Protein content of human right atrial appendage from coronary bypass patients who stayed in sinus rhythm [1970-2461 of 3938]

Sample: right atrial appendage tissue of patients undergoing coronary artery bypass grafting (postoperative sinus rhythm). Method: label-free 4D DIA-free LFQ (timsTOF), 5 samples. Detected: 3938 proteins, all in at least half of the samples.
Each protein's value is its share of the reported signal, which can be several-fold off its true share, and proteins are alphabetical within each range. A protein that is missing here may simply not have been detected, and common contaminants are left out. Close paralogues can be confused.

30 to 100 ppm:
* AAK1 AP2-associated protein kinase 1
* AARS1 Alanine--tRNA ligase, cytoplasmic
* AASS Alpha-aminoadipic semialdehyde synthase, mitochondrial
* ABCB8 Mitochondrial potassium channel ATP-binding subunit
* ABCD3 ATP-binding cassette sub-family D member 3
* ABCE1 ATP-binding cassette sub-family E member 1
* ABHD14B Putative protein-lysine deacylase ABHD14B
* ABHD16A Phosphatidylserine lipase ABHD16A
* ABLIM3 Actin-binding LIM protein 3
* ACBD3 Golgi resident protein GCP60
* ACOX3 Peroxisomal acyl-coenzyme A oxidase 3
* ACSL3 Fatty acid CoA ligase Acsl3
* ACSS3 Acyl-CoA synthetase short-chain family member 3, mitochondrial
* ACYP2 Acylphosphatase-2
* ADAM10 Disintegrin and metalloproteinase domain-containing protein 10
* ADK Adenosine kinase
* AIF1 Allograft inflammatory factor 1
* AIP AH receptor-interacting protein
* AKAP1 A-kinase anchor protein 1, mitochondrial
* AKAP6 A-kinase anchor protein 6
* AKR1C3 Aldo-keto reductase family 1 member C3
* ALDH1A2 Retinal dehydrogenase 2
* ALDH1B1 Aldehyde dehydrogenase X, mitochondrial
* ALOX15 Polyunsaturated fatty acid lipoxygenase ALOX15
* ANGPTL2 Angiopoietin-related protein 2
* ANKFY1 Rabankyrin-5
* ANKMY2 Ankyrin repeat and MYND domain-containing protein 2
* ANO6 Anoctamin-6
* ANP32E Acidic leucine-rich nuclear phosphoprotein 32 family member E
* AP1M1 AP-1 complex subunit mu-1
* AP3M1 AP-3 complex subunit mu-1
* AP3S1 AP-3 complex subunit sigma-1
* API5 Apoptosis inhibitor 5
* APOL2 Apolipoprotein L2
* APP Amyloid-beta precursor protein
* APPL1 DCC-interacting protein 13-alpha
* ARHGEF17 Rho guanine nucleotide exchange factor 17
* ARIH1 E3 ubiquitin-protein ligase ARIH1
* ARL1 ADP-ribosylation factor-like protein 1
* ASS1 Argininosuccinate synthase
* ATG3 Ubiquitin-like-conjugating enzyme ATG3
* ATG7 Ubiquitin-like modifier-activating enzyme ATG7
* ATP6V0A1 V-type proton ATPase 116 kDa subunit a 1
* ATP6V1D V-type proton ATPase subunit D
* ATP6V1F V-type proton ATPase subunit F
* B3GLCT Beta-1,3-glucosyltransferase
* BET1 BET1 homolog
* BOLA2 BolA-like protein 2
* BPHL Serine hydrolase BPHL
* BST2 Bone marrow stromal antigen 2
* BTF3L4 Transcription factor BTF3 homolog 4
* C1S Complement C1s subcomponent
* CAB39 Calcium-binding protein 39
* CACYBP Calcyclin-binding protein
* CAPG Macrophage-capping protein
* CAPRIN1 Caprin-1
* CARHSP1 Calcium-regulated heat-stable protein 1
* CCAR2 Cell cycle and apoptosis regulator protein 2
* CCDC127 Coiled-coil domain-containing protein 127
* CCDC47 PAT complex subunit CCDC47
* CD163 Scavenger receptor cysteine-rich type 1 protein M130
* CD5L CD5 antigen-like
* CD74 HLA class II histocompatibility antigen gamma chain
* CDK18 Cyclin-dependent kinase 18
* CDK5RAP3 CDK5 regulatory subunit-associated protein 3
* CFD Complement factor D
* CHDH Choline dehydrogenase, mitochondrial
* CHID1 Chitinase domain-containing protein 1
* CHMP4B Charged multivesicular body protein 4b
* CKAP5 Cytoskeleton-associated protein 5
* CLASP1 CLIP-associating protein 1
* CLIC5 Chloride intracellular channel protein 5
* CLPP ATP-dependent Clp protease proteolytic subunit, mitochondrial
* CNPY2 Protein canopy homolog 2
* CNRIP1 CB1 cannabinoid receptor-interacting protein 1
* CNTFR Ciliary neurotrophic factor receptor subunit alpha
* COL12A1 Collagen alpha-1(XII) chain
* COL5A3 Collagen alpha-3(V) chain
* COMP Cartilage oligomeric matrix protein
* COPS5 COP9 signalosome complex subunit 5
* COPZ1 Coatomer subunit zeta-1
* COQ10B Coenzyme Q-binding protein COQ10 homolog B, mitochondrial
* CORIN Atrial natriuretic peptide-converting enzyme
* CORO6 Coronin-6
* COX11 Cytochrome c oxidase assembly protein COX11, mitochondrial
* COX14 Cytochrome c oxidase assembly protein COX14
* CPSF6 Cleavage and polyadenylation specificity factor subunit 6
* CPT1A Carnitine O-palmitoyltransferase 1, liver isoform
* CRADD Death domain-containing protein CRADD
* CRKL Crk-like protein
* CSDE1 Cold shock domain-containing protein E1
* CSNK1A1/CSNK1A1L Casein kinase I isoform alpha
* CTBP1 C-terminal-binding protein 1
* CTSL Procathepsin L
* CUL3 Cullin-3
* CUL5 Cullin-5
* CYFIP1 Cytoplasmic FMR1-interacting protein 1
* CYP20A1 Cytochrome P450 20A1
* DAPK3 Death-associated protein kinase 3
* DCAKD Dephospho-CoA kinase domain-containing protein
* DDX19B ATP-dependent RNA helicase DDX19B
* DENND4C DENN domain-containing protein 4C
* DENR Density-regulated protein
* DGUOK Deoxyguanosine kinase, mitochondrial
* DHRS7 Dehydrogenase/reductase SDR family member 7
* DHRS7C Dehydrogenase/reductase SDR family member 7C
* DHTKD1 2-oxoadipate dehydrogenase complex component E1
* DIAPH1 Protein diaphanous homolog 1
* DNAJA1 DnaJ homolog subfamily A member 1
* DNAJB2 DnaJ homolog subfamily B member 2
* DNAJC13 DnaJ homolog subfamily C member 13
* DNAJC3 DnaJ homolog subfamily C member 3
* DNAJC7 DnaJ homolog subfamily C member 7
* DNMBP Dynamin-binding protein
* DNPH1 5-hydroxymethyl-dUMP N-hydrolase
* DPM1 Dolichol-phosphate mannosyltransferase subunit 1
* DPP7 Dipeptidyl peptidase 2
* DST Dystonin
* ECHDC2 Enoyl-CoA hydratase domain-containing protein 2, mitochondrial
* ECPAS Proteasome adapter and scaffold protein ECM29
* ECSIT Evolutionarily conserved signaling intermediate in Toll pathway, mitochondrial
* EFTUD2 116 kDa U5 small nuclear ribonucleoprotein component
* EHHADH Peroxisomal bifunctional enzyme
* EIF3G Eukaryotic translation initiation factor 3 subunit G
* EIF3H Eukaryotic translation initiation factor 3 subunit H
* EIF4A1 Eukaryotic initiation factor 4A-I
* EIF4A3 Eukaryotic initiation factor 4A-III
* EIF4E Eukaryotic translation initiation factor 4E
* EIF5 Eukaryotic translation initiation factor 5
* ELN Elastin
* EMC1 ER membrane protein complex subunit 1
* EMC4 ER membrane protein complex subunit 4
* EMC7 Endoplasmic reticulum membrane protein complex subunit 7
* EML1 Echinoderm microtubule-associated protein-like 1
* ENAH Protein enabled homolog
* ENDOD1 Endonuclease domain-containing 1 protein
* ENPP4 Bis(5'-adenosyl)-triphosphatase ENPP4
* ENTPD1 Ectonucleoside triphosphate diphosphohydrolase 1
* EPB41L1 Band 4.1-like protein 1
* EPB41L3 Band 4.1-like protein 3
* EPB42 Protein 4.2
* EPDR1 Mammalian ependymin-related protein 1
* EPHX2 Bifunctional epoxide hydrolase 2
* EPM2A Laforin
* EPN1 Epsin-1
* ERAP2 Endoplasmic reticulum aminopeptidase 2
* ERGIC1 Endoplasmic reticulum-Golgi intermediate compartment protein 1
* ERI3 ERI1 exoribonuclease 3
* ERMP1 Endoplasmic reticulum metallopeptidase 1
* ETF1 Eukaryotic peptide chain release factor subunit 1
* EVL Ena/VASP-like protein
* EXOC2 Exocyst complex component 2
* EXOC4 Exocyst complex component 4
* FAF2 FAS-associated factor 2
* FAH Fumarylacetoacetase
* FARSB Phenylalanine--tRNA ligase beta subunit
* FASTKD2 FAST kinase domain-containing protein 2, mitochondrial
* FBXO2 F-box only protein 2
* FCGRT IgG receptor FcRn large subunit p51
* FDXR NADPH:adrenodoxin oxidoreductase, mitochondrial
* FITM1 Fat storage-inducing transmembrane protein 1
* FNTB Protein farnesyltransferase subunit beta
* FSD2 Fibronectin type III and SPRY domain-containing protein 2
* FTO Alpha-ketoglutarate-dependent dioxygenase FTO
* FUBP1 Far upstream element-binding protein 1
* FXN Frataxin, mitochondrial
* FXR1 RNA-binding protein FXR1
* FYCO1 FYVE and coiled-coil domain-containing protein 1
* G3BP2 Ras GTPase-activating protein-binding protein 2
* G6PD Glucose-6-phosphate 1-dehydrogenase
* GABARAPL2 Gamma-aminobutyric acid receptor-associated protein-like 2
* GAMT Guanidinoacetate N-methyltransferase
* GFER FAD-linked sulfhydryl oxidase ALR
* GLB1 Beta-galactosidase
* GLRX3 Glutaredoxin-3
* GMFB Glia maturation factor beta
* GNA13 Guanine nucleotide-binding protein subunit alpha-13
* GNAI3 Guanine nucleotide-binding protein G(i) subunit alpha-3
* GOLGA4 Golgin subfamily A member 4
* GRAMD4 GRAM domain-containing protein 4
* GSTT2B/GSTT2 Glutathione S-transferase theta-2B
* HARS1 Histidine--tRNA ligase, cytoplasmic
* HBG1 Hemoglobin subunit gamma-1
* HDHD2 Haloacid dehalogenase-like hydrolase domain-containing protein 2
* HDHD3 Haloacid dehalogenase-like hydrolase domain-containing protein 3
* HDLBP Vigilin
* HEXA Beta-hexosaminidase subunit alpha
* HEXB Beta-hexosaminidase subunit beta
* HINT3 Adenosine 5'-monophosphoramidase HINT3
* HLA-DPA1 HLA class II histocompatibility antigen, DP alpha 1 chain
* HLA-DPB1 HLA class II histocompatibility antigen, DP beta 1 chain
* HMGB2 High mobility group protein B2
* HPCAL1 Hippocalcin-like protein 1
* HPRT1 Hypoxanthine-guanine phosphoribosyltransferase
* HRAS GTPase HRas
* HSD17B11 Estradiol 17-beta-dehydrogenase 11
* HSDL1 Inactive hydroxysteroid dehydrogenase-like protein 1
* HYI Putative hydroxypyruvate isomerase
* IAH1 Isoamyl acetate-hydrolyzing esterase 1 homolog
* IDE Insulin-degrading enzyme
* IGFBP7 Insulin-like growth factor-binding protein 7
* IGLV1-47 Immunoglobulin lambda variable 1-47
* IGSF8 Immunoglobulin superfamily member 8
* IMPDH2 Inosine-5'-monophosphate dehydrogenase 2
* INPP1 Inositol polyphosphate 1-phosphatase
* ISCA2 Iron-sulfur cluster assembly 2 homolog, mitochondrial
* ISG15 Ubiquitin-like protein ISG15
* ITGA1 Integrin alpha-1
* ITGA5 Integrin alpha-5
* ITIH3 Inter-alpha-trypsin inhibitor heavy chain H3
* KPNA1 Importin subunit alpha-5
* KYAT3 Kynurenine--oxoglutarate transaminase 3
* LAMP2 Lysosome-associated membrane glycoprotein 2
* LEMD2 LEM domain-containing protein 2
* LIMCH1 LIM and calponin homology domains-containing protein 1
* LMAN2L VIP36-like protein
* LMCD1 LIM and cysteine-rich domains protein 1
* LMNB1 Lamin-B1
* LNPK Endoplasmic reticulum junction formation protein lunapark
* LRBA Lipopolysaccharide-responsive and beige-like anchor protein
* LSM8 U6 snRNA-associated Sm-like protein LSm8
* LTBP4 Latent-transforming growth factor beta-binding protein 4
* LXN Latexin
* LYRM7 Complex III assembly factor LYRM7
* MAGED2 Melanoma-associated antigen D2
* MAGT1 Dolichyl-diphosphooligosaccharide--protein glycosyltransferase subunit MAGT1
* MAP1LC3B/MAP1LC3B2 Microtubule-associated protein 1 light chain 3 beta
* MAPK14 Mitogen-activated protein kinase 14
* MAPRE2 Microtubule-associated protein RP/EB family member 2
* MAPRE3 Microtubule-associated protein RP/EB family member 3
* MARCHF5 E3 ubiquitin-protein ligase MARCHF5
* MAVS Mitochondrial antiviral-signaling protein
* MBOAT7 Membrane-bound acylglycerophosphatidylinositol O-acyltransferase MBOAT7
* MCTS2/MCTS1 Malignant T-cell-amplified sequence 2
* MCU Calcium uniporter protein, mitochondrial
* MELTF Melanotransferrin
* MFF Mitochondrial fission factor
* MGLL Monoglyceride lipase
* MIPEP Mitochondrial intermediate peptidase
* MIX23 Protein MIX23
* MMP2 72 kDa type IV collagenase
* MMRN2 Multimerin-2
* MOB1A/MOB1B MOB kinase activator 1A
* MOGS Mannosyl-oligosaccharide glucosidase
* MRC1 Macrophage mannose receptor 1
* MRPL1 Large ribosomal subunit protein uL1m
* MRPL11 Large ribosomal subunit protein uL11m
* MRPL19 Large ribosomal subunit protein bL19m
* MRPL21 Large ribosomal subunit protein bL21m
* MRPL22 Large ribosomal subunit protein uL22m
* MRPL37 Large ribosomal subunit protein mL37
* MRPL4 Large ribosomal subunit protein uL4m
* MRPL44 Large ribosomal subunit protein mL44
* MRPL45 Large ribosomal subunit protein mL45
* MRPL49 Large ribosomal subunit protein mL49
* MRPL50 Large ribosomal subunit protein mL50
* MRPS10 Small ribosomal subunit protein uS10m
* MRPS11 Small ribosomal subunit protein uS11m
* MRPS16 Small ribosomal subunit protein bS16m
* MRPS18B Small ribosomal subunit protein mS40
* MRPS22 Small ribosomal subunit protein mS22
* MRPS24 Small ribosomal subunit protein uS3m
* MRPS35 Small ribosomal subunit protein mS35
* MTHFR Methylenetetrahydrofolate reductase (NADPH)
* MYOF Myoferlin
* NADK2 NAD kinase 2, mitochondrial
* NAE1 NEDD8-activating enzyme E1 regulatory subunit
* NANS N-acetylneuraminate-9-phosphate synthase
* NAPG Gamma-soluble NSF attachment protein
* NCALD Neurocalcin-delta
* NCKAP1 Nck-associated protein 1
* NCLN BOS complex subunit NCLN
* NDRG4 Protein NDRG4
* NDUFAF3 NADH dehydrogenase [ubiquinone] 1 alpha subcomplex assembly factor 3
* NDUFAF5 Arginine-hydroxylase NDUFAF5, mitochondrial
* NDUFAF7 Protein arginine methyltransferase NDUFAF7, mitochondrial
* NEDD4L E3 ubiquitin-protein ligase NEDD4-like
* NEK9 Serine/threonine-protein kinase Nek9
* NGFR Tumor necrosis factor receptor superfamily member 16
* NIF3L1 NIF3-like protein 1
* NMNAT3 Nicotinamide/nicotinic acid mononucleotide adenylyltransferase 3
* NOP56 Nucleolar protein 56
* NOP58 Nucleolar protein 58
* NPEPL1 Probable aminopeptidase NPEPL1
* NSF Vesicle-fusing ATPase
* NUBP2 Cytosolic Fe-S cluster assembly factor NUBP2
* NUDT2 Bis(5'-nucleosyl)-tetraphosphatase [asymmetrical]
* NUDT4/NUDT4B Diphosphoinositol polyphosphate phosphohydrolase 2
* OBSL1 Obscurin-like protein 1
* ODR4 Protein odr-4 homolog
* OGDHL 2-oxoglutarate dehydrogenase-like, mitochondrial
* ORM1 Alpha-1-acid glycoprotein 1
* OSBPL1A Oxysterol-binding protein-related protein 1
* OSBPL9 Oxysterol-binding protein-related protein 9
* OXSM 3-oxoacyl-[acyl-carrier-protein] synthase, mitochondrial
* PABPN1 Polyadenylate-binding protein 2
* PACS1 Phosphofurin acidic cluster sorting protein 1
* PAK2 Serine/threonine-protein kinase PAK 2
* PALMD Palmdelphin
* PANK4 4'-phosphopantetheine phosphatase
* PARS2 Probable proline--tRNA ligase, mitochondrial
* PCYT1A/PCYT1B Choline-phosphate cytidylyltransferase A
* PDCD10 Programmed cell death protein 10
* PDE1C Dual specificity calcium/calmodulin-dependent 3',5'-cyclic nucleotide phosphodiesterase 1C
* PDK3 [Pyruvate dehydrogenase (acetyl-transferring)] kinase isozyme 3, mitochondrial
* PDLIM7 PDZ and LIM domain protein 7
* PECAM1 Platelet endothelial cell adhesion molecule
* PELP1 Proline-, glutamic acid- and leucine-rich protein 1
* PET100 Protein PET100 homolog, mitochondrial
* PFDN1 Prefoldin subunit 1
* PFDN2 Prefoldin subunit 2
* PFKFB2 6-phosphofructo-2-kinase/fructose-2,6-bisphosphatase 2
* PFN2 Profilin-2
* PGLS 6-phosphogluconolactonase
* PGLYRP2 N-acetylmuramoyl-L-alanine amidase
* PHKG1 Phosphorylase b kinase gamma catalytic chain, skeletal muscle/heart isoform
* PITPNB Phosphatidylinositol transfer protein beta isoform
* PLAA Phospholipase A-2-activating protein
* PLEKHA5 Pleckstrin homology domain-containing family A member 5
* PLP1 Myelin proteolipid protein
* PLPP3 Phospholipid phosphatase 3
* PLXDC2 Plexin domain-containing protein 2
* PLXNB2 Plexin-B2
* POGLUT3 Protein O-glucosyltransferase 3
* PPM1A Protein phosphatase 1A
* PPP1R14C Protein phosphatase 1 regulatory subunit 14C
* PPP2R5D Serine/threonine-protein phosphatase 2A 56 kDa regulatory subunit delta isoform
* PPP4C Serine/threonine-protein phosphatase 4 catalytic subunit
* PRKG1 cGMP-dependent protein kinase 1
* PRKRA Interferon-inducible double-stranded RNA-dependent protein kinase activator A
* PRMT5 Protein arginine N-methyltransferase 5
* PRPH Peripherin
* PTPA Serine/threonine-protein phosphatase 2A activator
* PTRH2 Peptidyl-tRNA hydrolase 2, mitochondrial
* PYGL Glycogen phosphorylase, liver form
* QKI KH domain-containing RNA-binding protein QKI
* QPRT Nicotinate-nucleotide pyrophosphorylase [carboxylating]
* QSOX1 Sulfhydryl oxidase 1
* RAB24 Ras-related protein Rab-24
* RAB34 Ras-related protein Rab-34
* RAB35 Ras-related protein Rab-35
* RABGAP1 Rab GTPase-activating protein 1
* RANBP1 Ran-specific GTPase-activating protein
* RAP2B Ras-related protein Rap-2b
* RARRES2 Retinoic acid receptor responder protein 2
* RASIP1 Ras-interacting protein 1
* RBM12 RNA-binding protein 12
* RBM14 RNA-binding protein 14
* RBM24/RBM38 RNA-binding protein 24
* RBM39 RNA-binding protein 39
* RBM8A RNA-binding protein 8A
* RBPMS RNA-binding protein with multiple splicing
* RBPMS2 RNA-binding protein with multiple splicing 2
* RECQL ATP-dependent DNA helicase Q1
* REXO2 Oligoribonuclease, mitochondrial
* RGS6 Regulator of G-protein signaling 6
* RHOT2 Mitochondrial Rho GTPase 2
* RNF170 E3 ubiquitin-protein ligase RNF170
* ROCK1 Rho-associated protein kinase 1
* RPA1 Replication protein A 70 kDa DNA-binding subunit
* RPL21 Large ribosomal subunit protein eL21
* RPL24 Large ribosomal subunit protein eL24
* RPS15 Small ribosomal subunit protein uS19
* RPS23 Small ribosomal subunit protein uS12
* RRAGC Ras-related GTP-binding protein C
* RRAS2 Ras-related protein R-Ras2
* RTN2 Reticulon-2
* RTN4IP1 NAD(P)H oxidoreductase RTN4IP1, mitochondrial
* S100A16 Protein S100-A16
* S100B Protein S100-B
* SACM1L Phosphatidylinositol-3-phosphatase SAC1
* SARNP SAP domain-containing ribonucleoprotein
* SARS2 Serine--tRNA ligase, mitochondrial
* SBDS Ribosome maturation protein SBDS
* SCAMP1 Secretory carrier-associated membrane protein 1
* SCAMP2 Secretory carrier-associated membrane protein 2
* SCAMP3 Secretory carrier-associated membrane protein 3
* SCFD1 Sec1 family domain-containing protein 1
* SEC11A Signal peptidase complex catalytic subunit SEC11A
* SEC23IP SEC23-interacting protein
* SEC24C Protein transport protein Sec24C
* SEC61B Protein transport protein Sec61 subunit beta
* SEL1L Protein sel-1 homolog 1
* SEPTIN6 Septin-6
* SEPTIN8 Septin-8
* SERPINA5 Plasma serine protease inhibitor
* SERPINA6 Corticosteroid-binding globulin
* SF3B3 Splicing factor 3B subunit 3
* SFXN4 Sideroflexin-4
* SGTA Small glutamine-rich tetratricopeptide repeat-containing protein alpha
* SH3GL1 Endophilin-A2
* SH3GLB1 Endophilin-B1
* SHMT2 Serine hydroxymethyltransferase, mitochondrial
* SIRT2 NAD-dependent protein deacetylase sirtuin-2
* SLC25A10 Mitochondrial dicarboxylate carrier
* SLK STE20-like serine/threonine-protein kinase
* SMARCC2 SWI/SNF complex subunit SMARCC2
* SMC3 Structural maintenance of chromosomes protein 3
* SMS Spermine synthase
* SMTN Smoothelin
* SNAP23 Synaptosomal-associated protein 23
* SNRNP70 U1 small nuclear ribonucleoprotein 70 kDa
* SNRPC U1 small nuclear ribonucleoprotein C
* SNRPD1 Small nuclear ribonucleoprotein Sm D1
* SNX18 Sorting nexin-18
* SNX9 Sorting nexin-9
* SORBS3 Vinexin
* SP100/SP140L Nuclear autoantigen Sp-100
* SPCS3 Signal peptidase complex subunit 3
* SPEG Striated muscle preferentially expressed protein kinase
* SPHKAP A-kinase anchor protein SPHKAP
* SPTA1 Spectrin alpha chain, erythrocytic 1
* SQSTM1 Sequestosome-1
* SRSF10/SRSF12 Serine/arginine-rich splicing factor 10
* STAM Signal transducing adapter molecule 1
* STAT1 Signal transducer and activator of transcription 1-alpha/beta
* STEAP4 Metalloreductase STEAP4
* STK24 Serine/threonine-protein kinase 24
* STRN3 Striatin-3
* STUB1 E3 ubiquitin-protein ligase CHIP
* STXBP3 Syntaxin-binding protein 3
* SUGT1 Protein SGT1 homolog
* SULT1A1/SULT1A2 Sulfotransferase 1A1
* SUPV3L1 ATP-dependent RNA helicase SUPV3L1, mitochondrial
* SURF1 Surfeit locus protein 1
* SUSD2 Sushi domain-containing protein 2
* SYNJ2BP Synaptojanin-2-binding protein
* TAF1L/TAF1 Transcription initiation factor TFIID subunit 1-like
* TBK1 Serine/threonine-protein kinase TBK1
* TBRG4 FAST kinase domain-containing protein 4
* TFRC Transferrin receptor protein 1
* THBS1 Thrombospondin-1
* THRAP3 Thyroid hormone receptor-associated protein 3
* THY1 Thy-1 membrane glycoprotein
* TIPRL TIP41-like protein
* TM9SF3 Transmembrane 9 superfamily member 3
* TM9SF4 Transmembrane 9 superfamily member 4
* TMED4 Transmembrane emp24 domain-containing protein 4
* TMEM11 Transmembrane protein 11, mitochondrial
* TMEM120A Transmembrane protein 120A
* TMEM63B Mechanosensitive cation channel TMEM63B
* TP53I11 Tumor protein p53-inducible protein 11
* TRIM25 E3 ubiquitin/ISG15 ligase TRIM25
* TRIOBP TRIO and F-actin-binding protein
* TRIP6 Thyroid receptor-interacting protein 6
* TRMT112 Multifunctional methyltransferase subunit TRM112-like protein
* TSC22D2 TSC22 domain family protein 2
* TSFM Elongation factor Ts, mitochondrial
* TSTD1 Thiosulfate:glutathione sulfurtransferase
* TUBB3 Tubulin beta-3 chain
* UBA3 NEDD8-activating enzyme E1 catalytic subunit
* UBL4A Ubiquitin-like protein 4A
* UBXN6 UBX domain-containing protein 6
* UCHL3 Ubiquitin carboxyl-terminal hydrolase isozyme L3
* UCHL5 Ubiquitin carboxyl-terminal hydrolase isozyme L5
* UFL1 E3 UFM1-protein ligase 1
* UQCC2 Ubiquinol-cytochrome c reductase complex assembly factor 2
* USP24 Ubiquitin carboxyl-terminal hydrolase 24
* UTRN Utrophin
* VAMP5 Vesicle-associated membrane protein 5
* VASP Vasodilator-stimulated phosphoprotein
* VAT1L Synaptic vesicle membrane protein VAT-1 homolog-like
* VLDLR Very low-density lipoprotein receptor
* VPS25 Vacuolar protein-sorting-associated protein 25
* VPS28 Vacuolar protein sorting-associated protein 28 homolog
* VPS4A Vacuolar protein sorting-associated protein 4A
* WDR82 WD repeat-containing protein 82
* YKT6 Synaptobrevin homolog YKT6
* ZNF207 BUB3-interacting and GLEBS motif-containing protein ZNF207

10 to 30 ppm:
* ACSS2 Acetyl-coenzyme A synthetase, cytoplasmic
* ALG2 Alpha-1,3/1,6-mannosyltransferase ALG2
* AP3D1 AP-3 complex subunit delta-1
* COL4A6 Collagen alpha-6(IV) chain
* CPPED1 Serine/threonine-protein phosphatase CPPED1
* CTSA Lysosomal protective protein
* DDAH1 N(G),N(G)-dimethylarginine dimethylaminohydrolase 1
* EPS15 Epidermal growth factor receptor substrate 15
* GSK3A Glycogen synthase kinase-3 alpha
* HTRA2 Serine protease HTRA2, mitochondrial
* LIMS2 LIM and senescent cell antigen-like-containing domain protein 2
* MRPL38 Large ribosomal subunit protein mL38
* NTPCR Cancer-related nucleoside-triphosphatase
* NUDT21 Cleavage and polyadenylation specificity factor subunit 5
* PAIP1 Polyadenylate-binding protein-interacting protein 1
* RHEB GTP-binding protein Rheb
* SLIT3 Slit homolog 3 protein
* TNS2 Tensin-2
* UBE4A Ubiquitin conjugation factor E4 A
* UBXN1 UBX domain-containing protein 1
* UFM1 Ubiquitin-fold modifier 1
* VPS26C Vacuolar protein sorting-associated protein 26C
* WNK1 Serine/threonine-protein kinase WNK1